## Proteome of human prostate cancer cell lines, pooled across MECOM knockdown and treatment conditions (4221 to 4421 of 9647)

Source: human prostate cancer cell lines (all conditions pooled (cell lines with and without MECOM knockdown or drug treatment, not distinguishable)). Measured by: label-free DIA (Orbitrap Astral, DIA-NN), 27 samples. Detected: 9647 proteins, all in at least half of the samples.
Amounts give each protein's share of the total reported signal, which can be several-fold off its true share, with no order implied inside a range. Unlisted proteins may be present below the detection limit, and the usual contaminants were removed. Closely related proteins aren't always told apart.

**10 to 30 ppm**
ABCB10, ATP-binding cassette sub-family B member 10, mitochondrial
ABCD1, ATP-binding cassette sub-family D member 1
ACOX3, Peroxisomal acyl-coenzyme A oxidase 3
ACSF3, Malonate--CoA ligase ACSF3, mitochondrial
ADD3, Gamma-adducin
ADSS1, Adenylosuccinate synthetase isozyme 1
AGPAT2, 1-acyl-sn-glycerol-3-phosphate acyltransferase beta
AGTRAP, Type-1 angiotensin II receptor-associated protein
AHNAK2, Protein AHNAK2
ALG13, UDP-N-acetylglucosamine transferase subunit ALG13
ALMS1, Centrosome-associated protein ALMS1
AMACR, Alpha-methylacyl-CoA racemase
ANKMY2, Ankyrin repeat and MYND domain-containing protein 2
ANXA3, Annexin A3
ARL6, ADP-ribosylation factor-like protein 6
ASCC2, Activating signal cointegrator 1 complex subunit 2
ATF1, Cyclic AMP-dependent transcription factor ATF-1
ATG12, Ubiquitin-like protein ATG12
ATG13, Autophagy-related protein 13
ATP2B2, Plasma membrane calcium-transporting ATPase 2
ATP9A, Probable phospholipid-transporting ATPase IIA
ATRX, Transcriptional regulator ATRX
BAG5, BAG family molecular chaperone regulator 5
BBX, HMG box transcription factor BBX
BCR, Breakpoint cluster region protein
BET1L, BET1-like protein
BICD2, Protein bicaudal D homolog 2
BLOC1S4, Biogenesis of lysosome-related organelles complex 1 subunit 4
BRAF, Serine/threonine-protein kinase B-raf
BRD7, Bromodomain-containing protein 7
BRD8, Bromodomain-containing protein 8
C1D, Nuclear nucleic acid-binding protein C1D
CAMK2G, Calcium/calmodulin-dependent protein kinase type II subunit gamma
CASTOR2, Cytosolic arginine sensor for mTORC1 subunit 2
CBL, E3 ubiquitin-protein ligase CBL
CBLB, E3 ubiquitin-protein ligase CBL-B
CCDC50, Coiled-coil domain-containing protein 50
CD46, Membrane cofactor protein
CDC42EP1, Cdc42 effector protein 1
CDK18, Cyclin-dependent kinase 18
CENPF, Centromere protein F
CHD1L, Chromodomain-helicase-DNA-binding protein 1-like
CHMP4C, Charged multivesicular body protein 4c
CKAP2, Cytoskeleton-associated protein 2
CLASP2, CLIP-associating protein 2
CNOT6, CCR4-NOT transcription complex subunit 6
CSNK1D, Casein kinase I isoform delta
DAGLB, Diacylglycerol lipase-beta
DHRS1, Dehydrogenase/reductase SDR family member 1
DHRS13, Dehydrogenase/reductase SDR family member 13
DIS3L2, DIS3-like exonuclease 2
DNAAF5, Dynein axonemal assembly factor 5
DNAJB6, DnaJ homolog subfamily B member 6
DNAJC1, DnaJ homolog subfamily C member 1
DPH6, Diphthine--ammonia ligase
DPYSL4, Dihydropyrimidinase-related protein 4
DSCC1, Sister chromatid cohesion protein DCC1
DUS2, tRNA-dihydrouridine(20) synthase [NAD(P)+]-like
DYNC2H1, Cytoplasmic dynein 2 heavy chain 1
DYNLT1, Dynein light chain Tctex-type 1
EHBP1L1, EH domain-binding protein 1-like protein 1
EMC10, ER membrane protein complex subunit 10
ENPP4, Bis(5'-adenosyl)-triphosphatase ENPP4
EXD2, Exonuclease 3'-5' domain-containing protein 2
EXOC1, Exocyst complex component 1
EXOC5, Exocyst complex component 5
FADD, FAS-associated death domain protein
FAM20B, Glycosaminoglycan xylosylkinase
FAM210A, Protein FAM210A
FSAF1, 40S small subunit processome assembly factor 1
GALE, UDP-glucose 4-epimerase
GATAD1, GATA zinc finger domain-containing protein 1
GATD1, Glutamine amidotransferase-like class 1 domain-containing protein 1
GPAT4, Glycerol-3-phosphate acyltransferase 4
GPN3, GPN-loop GTPase 3
GPR107, Protein GPR107
GPX8, Probable glutathione peroxidase 8
GRAMD1C, Protein Aster-C
GTF2H4, General transcription factor IIH subunit 4
GUF1, Translation factor GUF1, mitochondrial
HACD2, Very-long-chain (3R)-3-hydroxyacyl-CoA dehydratase 2
HSD17B7, 3-keto-steroid reductase/17-beta-hydroxysteroid dehydrogenase 7
IMPA2, Inositol monophosphatase 2
INCENP, Inner centromere protein
INTS4, Integrator complex subunit 4
INTS5, Integrator complex subunit 5
INTS6, Integrator complex subunit 6
IQGAP3, Ras GTPase-activating-like protein IQGAP3
ITPRID2, Protein ITPRID2
JMY, Junction-mediating and -regulatory protein
KCMF1, E3 ubiquitin-protein ligase KCMF1
KCT2, Keratinocyte-associated transmembrane protein 2
KDSR, 3-ketodihydrosphingosine reductase
KIF14, Kinesin-like protein KIF14
LYRM2, LYR motif-containing protein 2
MAPRE2, Microtubule-associated protein RP/EB family member 2
MARK3, MAP/microtubule affinity-regulating kinase 3
MAZ, Myc-associated zinc finger protein
METTL14, N(6)-adenosine-methyltransferase non-catalytic subunit METTL14
MFF, Mitochondrial fission factor
MFN1, Mitofusin-1
Mgu, Uroporphyrinogen-III synthase
MICU1, Calcium uptake protein 1, mitochondrial
MOB2, MOB kinase activator 2
MOCS3, Adenylyltransferase and sulfurtransferase MOCS3
MSMO1, Methylsterol monooxygenase 1
MTF2, Metal-response element-binding transcription factor 2
MTMR2, Phosphatidylinositol-3,5-bisphosphate 3-phosphatase MTMR2
MTX3, Metaxin-3
MYO5B, Unconventional myosin-Vb
NABP2, SOSS complex subunit B1
NAGLU, Alpha-N-acetylglucosaminidase
NBEAL2, Neurobeachin-like protein 2
NDE1, Nuclear distribution protein nudE homolog 1
NDUFAF5, Arginine-hydroxylase NDUFAF5, mitochondrial
NDUFAF7, Protein arginine methyltransferase NDUFAF7, mitochondrial
NEDD4L, E3 ubiquitin-protein ligase NEDD4-like
NME6, Nucleoside diphosphate kinase 6
NNT, NAD(P) transhydrogenase, mitochondrial
NSMCE4A, Non-structural maintenance of chromosomes element 4 homolog A
NYAP1, Neuronal tyrosine-phosphorylated phosphoinositide-3-kinase adapter 1
OBSCN, Obscurin
OTULIN, Ubiquitin thioesterase otulin
P4HA2, Prolyl 4-hydroxylase subunit alpha-2
PARS2, Probable proline--tRNA ligase, mitochondrial
PARVB, Beta-parvin
PCBD2, Pterin-4-alpha-carbinolamine dehydratase 2
PIP4P1, Type 1 phosphatidylinositol 4,5-bisphosphate 4-phosphatase
PMF1, Polyamine-modulated factor 1
POLR3K, DNA-directed RNA polymerase III subunit RPC10
POLRMT, DNA-directed RNA polymerase, mitochondrial
PPP2R2D, Serine/threonine-protein phosphatase 2A 55 kDa regulatory subunit B delta isoform
PRCC, Proline-rich protein PRCC
PRMT6, Protein arginine N-methyltransferase 6
PRUNE1, Exopolyphosphatase PRUNE1
PTDSS2, Phosphatidylserine synthase 2
PTPRJ, Receptor-type tyrosine-protein phosphatase eta
PTRH1, Peptidyl-tRNA hydrolase
PUDP, Pseudouridine-5'-phosphatase
PXMP2, Peroxisomal membrane protein 2
RAB24, Ras-related protein Rab-24
RAB6B, Ras-related protein Rab-6B
RABEPK, Rab9 effector protein with kelch motifs
RBM19, Probable RNA-binding protein 19
RNF31, E3 ubiquitin-protein ligase RNF31
RSBN1L, Lysine-specific demethylase RSBN1L
SESN2, Sestrin-2
SH3PXD2B, SH3 and PX domain-containing protein 2B
SHOC2, Leucine-rich repeat protein SHOC-2
SIL1, Nucleotide exchange factor SIL1
SIRT2, NAD-dependent protein deacetylase sirtuin-2
SLC25A25, Mitochondrial adenyl nucleotide antiporter SLC25A25
SLC29A1, Equilibrative nucleoside transporter 1
SMARCAD1, SWI/SNF-related matrix-associated actin-dependent regulator of chromatin subfamily A containing DEAD/H box 1
SMG9, Nonsense-mediated mRNA decay factor SMG9
SORBS1, Sorbin and SH3 domain-containing protein 1
SPATA33, Spermatogenesis-associated protein 33
SPG21, Maspardin
SPINT1, Kunitz-type protease inhibitor 1
SPRY4, Protein sprouty homolog 4
SPTY2D1, Protein SPT2 homolog
SQLE, Squalene monooxygenase
SRCAP, Helicase SRCAP
STAM2, Signal transducing adapter molecule 2
STARD9, StAR-related lipid transfer protein 9
STK38L, Serine/threonine-protein kinase 38-like
STOML3, Stomatin-like protein 3
STX17, Syntaxin-17
SUPT7L, STAGA complex 65 subunit gamma
SV2A, Synaptic vesicle glycoprotein 2A
TANC1, Protein TANC1
TAPBP, Tapasin
TBC1D17, TBC1 domain family member 17
TBC1D5, TBC1 domain family member 5
TBP, TATA-box-binding protein
TMEM106B, Transmembrane protein 106B
TMEM161A, Transmembrane protein 161A
TMEM179B, Transmembrane protein 179B
TMEM65, Transmembrane protein 65
TMEM9, Proton-transporting V-type ATPase complex assembly regulator TMEM9
TOP3A, DNA topoisomerase 3-alpha
TOR1B, Torsin-1B
TP53BP2, Apoptosis-stimulating of p53 protein 2
TRAPPC2/TRAPPC2B, Trafficking protein particle complex subunit 2
TRIM24, Transcription intermediary factor 1-alpha
TRUB2, Pseudouridylate synthase TRUB2, mitochondrial
TSC2, Tuberin
TTI2, TELO2-interacting protein 2
UQCC1, Ubiquinol-cytochrome c reductase complex assembly factor 1
USP19, Ubiquitin carboxyl-terminal hydrolase 19
VCPIP1, Deubiquitinating protein VCPIP1
VIPAS39, Spermatogenesis-defective protein 39 homolog
VPS13A, Intermembrane lipid transfer protein VPS13A
VPS13C, Intermembrane lipid transfer protein VPS13C
VPS33B, Vacuolar protein sorting-associated protein 33B
VPS39, Vam6/Vps39-like protein
YIF1B, Protein YIF1B
YTHDC2, 3'-5' RNA helicase YTHDC2
ZDHHC5, Palmitoyltransferase ZDHHC5
ZMYM2, Zinc finger MYM-type protein 2
ZNHIT2, Zinc finger HIT domain-containing protein 2